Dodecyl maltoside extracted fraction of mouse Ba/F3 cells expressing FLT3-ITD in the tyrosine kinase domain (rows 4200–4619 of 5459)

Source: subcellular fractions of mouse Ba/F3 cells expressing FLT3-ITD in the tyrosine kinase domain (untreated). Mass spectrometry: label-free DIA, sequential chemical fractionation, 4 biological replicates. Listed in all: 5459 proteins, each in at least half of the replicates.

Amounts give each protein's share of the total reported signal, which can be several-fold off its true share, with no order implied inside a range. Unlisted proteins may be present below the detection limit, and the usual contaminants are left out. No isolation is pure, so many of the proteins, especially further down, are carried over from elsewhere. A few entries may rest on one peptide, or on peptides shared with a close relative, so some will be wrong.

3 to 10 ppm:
2310022A10Rik; 2310057M21Rik; 5730455P16Rik; Abraxas2: usual location: cytoplasm and nucleus; Abt1: usual location: nucleus and nucleolus; Actr1b: usual location: cytoplasm and cytoskeleton; Adar: usual location: cytoplasm and nucleus; Adcy7: usual location: membrane; Adgra3: usual location: membrane; Aftph: usual location: cytoplasm and perinuclear region; Agtrap: usual location: endoplasmic reticulum and Golgi; Akap11; Akap9: usual location: Golgi and cytoplasm; Alkbh1: usual location: nucleus; Anapc2; Anapc7: usual location: cytoplasm and cytoskeleton; Ankmy2: usual location: cell projection and cilium; Ankrd17: usual location: cytoplasm and nucleus; Ankrd27: usual location: early endosome and late endosome; Ankrd52; Ankrd6; Ankzf1: usual location: cytoplasm; Appl1: usual location: early endosome membrane and nucleus.
Arfgef1: usual location: cytoplasm and perinuclear region; Arhgap26: usual location: cell junction and focal adhesion; Arhgap6: usual location: cytoplasm; Arid1a: usual location: nucleus; Arid2: usual location: nucleus; Arl6: usual location: cell projection and cilium membrane; Arrb1: usual location: cytoplasm and nucleus; Ascc2: usual location: nucleus; Ascc3: usual location: nucleus and cytoplasm; Asf1a: usual location: nucleus and chromosome; Asl; Asrgl1: usual location: cytoplasm; Atad2: usual location: nucleus; Atf7ip: usual location: nucleus; Atm: usual location: nucleus and cytoplasmic vesicle; Atpif1; Atrx: usual location: nucleus and chromosome; Atxn2: usual location: cytoplasm; Bag1: usual location: nucleus and cytoplasm; Baz1b: usual location: nucleus; Bcorl1: usual location: nucleus; Becn1: usual location: cytoplasm and Golgi; Birc5: usual location: cytoplasm and nucleus.
Birc6: usual location: Golgi and endosome; Bloc1s4: usual location: cytoplasm; Blvra: usual location: cytoplasm and cytosol; Borcs7: usual location: lysosome; Brat1: usual location: nucleus and cytoplasm; Bri3: usual location: lysosome and cytoplasm; Btaf1; Btf3l4; Bud23: usual location: nucleus and nucleoplasm; C4b: usual location: secreted and cell surface; Capn2: usual location: cytoplasm and cell membrane; Cars; Cbfa2t3: usual location: nucleus and nucleolus; Cbl: usual location: cytoplasm and cell membrane; Ccdc137: usual location: chromosome; Ccdc69: usual location: cytoplasm and cytoskeleton; Ccdc88b: usual location: membrane and cytoplasm; Ccdc9; Ccnyl1: usual location: cell membrane; Cdk4: usual location: cytoplasm and nucleus; Cebpz: usual location: nucleus; Cfap298: usual location: cytoplasm and cytoskeleton; Chchd7: usual location: mitochondrion.
Chd1: usual location: nucleus and cytoplasm; Chd8: usual location: nucleus; Chmp1a: usual location: cytoplasm and endosome membrane; Chmp2a: usual location: late endosome membrane and cytoplasm; Cks2; Clasp2: usual location: cytoplasm and cytoskeleton; Clec4d: usual location: cell membrane; Clk3: usual location: nucleus and cytoplasm; Cluh: usual location: cytoplasm and cytoplasmic granule; Cmip: usual location: nucleus and cytoplasm; Coil: usual location: nucleus and cajal body; Commd6: usual location: nucleus and cytoplasm; Cops6: usual location: cytoplasm and nucleus; Cops7a: usual location: cytoplasm and nucleus; Cpne3: usual location: nucleus and cytoplasm; Cpsf4: usual location: nucleus; Crat: usual location: endoplasmic reticulum and peroxisome; Cstf2t: usual location: nucleus; Ctcf: usual location: nucleus and nucleoplasm; Cuedc2: usual location: cytoplasm and nucleus; Cul4a; Cwc25: usual location: nucleus; Cxcr4: usual location: cell membrane and cell junction.
Daam1: usual location: cytoplasm and cytoskeleton; Dcaf4; Dda1; Ddi2: usual location: cytoplasm and cytosol; Dhx32: usual location: nucleus and mitochondrion; Dhx38; Dhx8: usual location: nucleus; Diaph3: usual location: cytoplasm and nucleus; Dido1: usual location: cytoplasm and nucleus; Dipk1a: usual location: endoplasmic reticulum; Dis3: usual location: cytoplasm and nucleus; Dmxl1; Dnm2: usual location: cytoplasm and cytoskeleton; Dnph1: usual location: cytoplasm and nucleus; Dok1: usual location: cytoplasm and nucleus; Dolpp1: usual location: endoplasmic reticulum; Dph6; Eed: usual location: nucleus and chromosome; EEF1AKNMT; Eefsec: usual location: cytoplasm and nucleus; Egln1: usual location: cytoplasm and nucleus; Enoph1: usual location: cytoplasm and nucleus; Eny2: usual location: nucleus and nucleoplasm.
Epb41l1: usual location: cytoplasm and cytoskeleton; Etv3: usual location: nucleus; Exoc3: usual location: cytoplasm and perinuclear region; Exoc4: usual location: midbody and midbody ring; Exosc1: usual location: nucleus and nucleolus; Exosc4: usual location: cytoplasm and nucleus; Exosc9: usual location: cytoplasm and nucleus; Fam219b; Fig4: usual location: endosome membrane; Fundc1: usual location: mitochondrion; Fyb2: usual location: membrane raft; Gata2: usual location: nucleus; Gatad2b: usual location: nucleus and chromosome; Git2; Gmpr2; Gp9: usual location: membrane; Gpkow: usual location: nucleus; Gpsm1: usual location: cytoplasm and cytosol; Gsdmdc1; Gsk3b: usual location: cytoplasm and nucleus; Gtf2b: usual location: nucleus and chromosome; Gtf2h4: usual location: nucleus; Gtf3c1: usual location: nucleus.
Gtf3c2: usual location: nucleus; Haus7: usual location: cytoplasm and cytoskeleton; Hdac3: usual location: nucleus and chromosome; Helq: usual location: nucleus and chromosome; Helz: usual location: nucleus; Hmgn2: usual location: nucleus and cytoplasm; Idh1: usual location: cytoplasm and cytosol; Ift20: usual location: Golgi and cytoplasm; Ilk: usual location: cell junction and focal adhesion; Immp2l: usual location: mitochondrion; Imp4: usual location: nucleus and nucleolus; Ints1: usual location: nucleus; Ints11: usual location: nucleus and cytoplasm; Irak3: usual location: cytoplasm and nucleus; Itpripl2: usual location: membrane; Jpt1: usual location: nucleus and cytoplasm; Kcna3: usual location: cell membrane; Kdm3b: usual location: nucleus; Kdm4a: usual location: nucleus; Kif13b; Kif18a: usual location: cell projection and ruffle; Kif22: usual location: nucleus and cytoplasm; Kif23: usual location: nucleus and cytoplasm.
Kmt2d: usual location: nucleus; Kri1; Lancl2: usual location: nucleus and cytoplasm; Laptm5: usual location: lysosome; Llgl1: usual location: early endosome membrane and Golgi; Lrrc47; LRWD1: usual location: nucleus and chromosome; Lsm1: usual location: cytoplasm and p-body; Lyl1: usual location: nucleus; Mak16: usual location: nucleus and nucleolus; Map1s: usual location: nucleus and cytoplasm; Map7d1: usual location: cytoplasm and cytoskeleton; Mapk12: usual location: cytoplasm and nucleus; Mapk3: usual location: cytoplasm and nucleus; Mapkbp1: usual location: cytoplasm and nucleus; Mat2b; Maz: usual location: nucleus; Mbnl1: usual location: nucleus and cytoplasm; Mbtps2: usual location: membrane and cytoplasm; Mdp1; Med9: usual location: nucleus; Mepce: usual location: nucleus; Mettl16: usual location: nucleus and cytoplasm.
Mkrn1; Mms19: usual location: nucleus and cytoplasm; Mon1b; Mt2; Mterf1a: usual location: mitochondrion; Mtmr9: usual location: cytoplasm and cell projection; Mycbp2: usual location: nucleus and cell projection; Nadsyn1; Nans: usual location: cytoplasm; Ncapd3: usual location: nucleus; Ncaph: usual location: nucleus and cytoplasm; Ncaph2: usual location: nucleus; Nelfa: usual location: nucleus; Nelfb: usual location: nucleus; Nfx1: usual location: nucleus; Nfyb: usual location: nucleus; Nfyc: usual location: nucleus; Ngdn: usual location: nucleus and nucleolus; Ngly1: usual location: cytoplasm; Nipa1: usual location: cell membrane and early endosome; Nkap: usual location: nucleus; Nle1: usual location: nucleus and nucleolus; Nmnat1: usual location: nucleus and cytoplasm.
Nol9: usual location: nucleus and nucleolus; Nom1: usual location: nucleus and nucleolus; Nop14: usual location: nucleus and nucleolus; Nosip: usual location: cytoplasm and nucleus; Nsmce2: usual location: nucleus and chromosome; Nsun5: usual location: nucleus and nucleolus; Nubp1: usual location: cytoplasm and nucleus; Nudt3: usual location: cytoplasm and nucleus; Nuggc: usual location: nucleus; Nup188: usual location: nucleus and nuclear pore complex; Nxn: usual location: cytoplasm and cytosol; Orai2: usual location: cell membrane; P2ry1: usual location: cell membrane; Pabpc6; Pan3: usual location: cytoplasm and p-body; Paox: usual location: peroxisome and cytoplasm; Parn: usual location: nucleus and cytoplasm; Parp2: usual location: nucleus and chromosome; Pbdc1; Pcdhb3; Pcsk7: usual location: Golgi; Pdlim1: usual location: cytoplasm and cytoskeleton; Pdxp: usual location: cytoplasm and cytosol.
Pef1: usual location: cytoplasm and endoplasmic reticulum; Pepd; Pet2; Pex11g: usual location: peroxisome; Phf6: usual location: nucleus and nucleolus; Phospho1: usual location: extracellular vesicle; Piga: usual location: endoplasmic reticulum; Pih1d1: usual location: nucleus; Pik3ap1: usual location: cytoplasm and cell membrane; Pimreg: usual location: nucleus and nucleolus; Pkn1: usual location: cytoplasm and nucleus; Plcb2; Plcg2: usual location: membrane raft; Plekha5; Plekho2; Pmvk: usual location: cytoplasm and cytosol; Pold1: usual location: nucleus; Pole3: usual location: nucleus; Polr2l: usual location: nucleus and nucleolus; Pomp: usual location: cytoplasm and cytosol; Pop4: usual location: nucleus and nucleolus; Ppip5k2: usual location: cytoplasm and cytosol; Ppm1b: usual location: cytoplasm and cytosol.
Ppp1r12a: usual location: cytoplasm and cytoskeleton; Ppp1r18: usual location: cytoplasm and cytoskeleton; Ppp2r2a; Ppp6r1: usual location: cytoplasm; Ppwd1: usual location: nucleus; Prex1: usual location: cytoplasm and cytosol; Prkca: usual location: cytoplasm and cell membrane; Prkdc: usual location: nucleus and nucleolus; Pros1: usual location: secreted; Prps2; Psmd9; Ptp4a1: usual location: cell membrane and early endosome; Ptpn9: usual location: cytoplasm; Pts; R3hdm1; Rab12: usual location: recycling endosome membrane and lysosome; Rab20: usual location: cytoplasmic vesicle and phagosome; Rad51ap1: usual location: chromosome and nucleus; Rassf5: usual location: cytoplasm and cytoskeleton; Rbl1: usual location: nucleus; Rbm45: usual location: cytoplasm and nucleus; Rbm4b: usual location: nucleus and nucleolus; Rbmx2: usual location: nucleus.
Rbsn: usual location: cell membrane and early endosome membrane; Rela: usual location: nucleus and cytoplasm; Reps1: usual location: membrane and clathrin-coated pit; Retreg2: usual location: endoplasmic reticulum; Rffl: usual location: cytoplasm and cytosol; Rgs18: usual location: cytoplasm; Rif1: usual location: nucleus and chromosome; Rmc1: usual location: lysosome and late endosome membrane; Rnf125: usual location: Golgi; Rnf167: usual location: lysosome and endosome membrane; Rnf169: usual location: chromosome and nucleus; Rnf170: usual location: endoplasmic reticulum; Rnf2: usual location: nucleus and cytoplasm; Rnf26: usual location: endoplasmic reticulum; Rngtt: usual location: nucleus; Rpe; Rpp25l: usual location: nucleus; Rps6kc1: usual location: cytoplasm and membrane; Rrm1: usual location: cytoplasm; Rsbn1: usual location: nucleus; Rsbn1l; Rsf1; Rundc1.
Runx1: usual location: nucleus; Rwdd2b; Rxylt1: usual location: Golgi; S100a14: usual location: cytoplasm; Sap30bp: usual location: nucleus; Sde2: usual location: nucleus and cytoplasm; Selenoo: usual location: mitochondrion; Selplg: usual location: cell membrane; Sema4a: usual location: cell membrane; Sep-11; Sirt7: usual location: nucleus and nucleolus; Skiv2l; Slc10a7: usual location: cell membrane and endoplasmic reticulum; Slc23a2: usual location: cell membrane; Slc25a35: usual location: mitochondrion; Slc25a39: usual location: mitochondrion; Slc25a42: usual location: mitochondrion; Slc35f6: usual location: mitochondrion and lysosome; Slc37a2: usual location: endoplasmic reticulum; Slc39a1: usual location: cell membrane and endoplasmic reticulum; Slc4a1ap; Slc5a3: usual location: apical cell membrane and basolateral cell membrane; Slc9a9: usual location: late endosome membrane and cell membrane.
Smap2: usual location: cytoplasm; Smarca4: usual location: nucleus; Smarcd2: usual location: nucleus; Smg1: usual location: nucleus and cytoplasm; Snrnp27: usual location: nucleus; Snx4: usual location: early endosome and early endosome membrane; Snx8: usual location: early endosome membrane; Spi1: usual location: nucleus; Spred2: usual location: cell membrane and cytoplasmic vesicle; Srpk2: usual location: cytoplasm and nucleus; Stambp: usual location: nucleus and membrane; Stambpl1; Stat5b: usual location: cytoplasm and nucleus; Stk11ip: usual location: cytoplasm; Stk3: usual location: cytoplasm and nucleus; Stxbp1: usual location: cytoplasm and cytosol; Suco: usual location: rough endoplasmic reticulum membrane; Sun1: usual location: nucleus and cytoplasmic vesicle; Syf2: usual location: nucleus; Syk: usual location: cell membrane and cytoplasm; Syne1: usual location: nucleus and cytoplasm; Tacc3: usual location: cytoplasm and cytoskeleton; Tagln3.
Tatdn1: usual location: nucleus; Tbc1d1: usual location: nucleus; Tbc1d8b: usual location: cytoplasm and cytosol; Tbc1d9b: usual location: membrane; Tbcb: usual location: cytoplasm and cytoskeleton; Tbk1: usual location: cytoplasm; Tdrd3: usual location: cytoplasm and nucleus; Tes: usual location: cytoplasm and cell junction; Tfeb: usual location: nucleus and cytoplasm; Tfip11: usual location: cytoplasm and nucleus; Tgfbr2: usual location: cell membrane and membrane raft; Thoc6: usual location: nucleus; Thoc7: usual location: cytoplasm and nucleus; Thyn1: usual location: nucleus; Tlr2: usual location: cell membrane and cytoplasmic vesicle; Tmc8: usual location: endoplasmic reticulum and Golgi; Tmcc1: usual location: endoplasmic reticulum; Tmem39b: usual location: endoplasmic reticulum; Tmem60: usual location: membrane; Tnfrsf9: usual location: cell membrane; Tnk2: usual location: cell membrane and nucleus; Tnks: usual location: cytoplasm and Golgi; Top3a: usual location: mitochondrion.
Tor3a: usual location: cytoplasm and endoplasmic reticulum; Tpcn2: usual location: late endosome membrane and lysosome; Trappc10: usual location: Golgi; Trappc12: usual location: endoplasmic reticulum and nucleus; Trappc2l: usual location: cytoplasm and perinuclear region; Trappc5: usual location: Golgi and endoplasmic reticulum; Trex1: usual location: nucleus and cytoplasm; Trim25: usual location: cytoplasm and stress granule; Trir; Trpm4: usual location: cell membrane and endoplasmic reticulum; Tsc2: usual location: lysosome and cytoplasm; Tspan4: usual location: membrane; Tsr1: usual location: nucleus and nucleolus; Ttk; Tubgcp4: usual location: cytoplasm and cytoskeleton; Twf1: usual location: cytoplasm and cytoskeleton; Twsg1: usual location: secreted; Uap1l1; Uba6; Ubfd1; Ubr4: usual location: cytoplasm and cytoskeleton; Ubr5: usual location: nucleus and cytoplasm; Uimc1: usual location: nucleus.
Umps; Ung: usual location: mitochondrion and nucleus; Urb2; Usp30: usual location: mitochondrion; Usp36: usual location: nucleus and nucleolus; Usp47: usual location: cytoplasm; Utp3: usual location: nucleus and nucleolus; Uvrag: usual location: late endosome and lysosome; Vipr2: usual location: cell membrane; Vps28: usual location: cell membrane and late endosome membrane; Vps36: usual location: cytoplasm and endosome; Wdr26: usual location: cytoplasm and nucleus; Wdr41: usual location: cytoplasm; Wdr45b: usual location: preautophagosomal structure and lysosome; Wdr59: usual location: lysosome; Wdr75: usual location: nucleus and nucleolus; Wdr77: usual location: nucleus and cytoplasm; Wipi2: usual location: preautophagosomal structure membrane; Xpo5: usual location: nucleus and cytoplasm; Zbtb12; Zc3h13: usual location: nucleus and nucleoplasm; Zc3h7b; Zdhhc12: usual location: Golgi and endoplasmic reticulum.
Zfand1: usual location: cytoplasm and stress granule; Zfand2b: usual location: endoplasmic reticulum; Zfand6: usual location: cytoplasm; Znf598: usual location: cytoplasm and cytosol; Zyg11b; Zyx: usual location: cytoplasm and cytoskeleton.